Title: Amidophosphoribosyltransferase (Prat2) in Drosophila melanogaster

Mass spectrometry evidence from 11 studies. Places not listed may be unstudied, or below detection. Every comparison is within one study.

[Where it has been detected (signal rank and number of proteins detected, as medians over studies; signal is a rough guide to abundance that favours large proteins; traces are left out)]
• prepupa	#360 of 6900 (1 study)
• whole body	#530 of 3100 (3 studies, 320 to 920)
• head	#700 of 5300 (3 studies, 440 to 1100)
• larva	#950 of 5100 (2 studies, 640 to 1300)
• flight muscle	#740 of 2200 (1 study)
• female reproductive tract	#1100 of 1700 (1 study)
• testis	#2400 of 5700 (1 study)

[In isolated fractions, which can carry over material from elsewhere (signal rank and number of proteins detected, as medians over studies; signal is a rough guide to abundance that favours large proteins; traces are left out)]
• brain, mitochondria	#580 of 2000 (1 study)

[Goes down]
• POLγ exonuclease-deficient mtDNA mutator vs tamas wild-type control [fat body of third instar Drosophila melanogaster larvae]: 2.4x (n=4)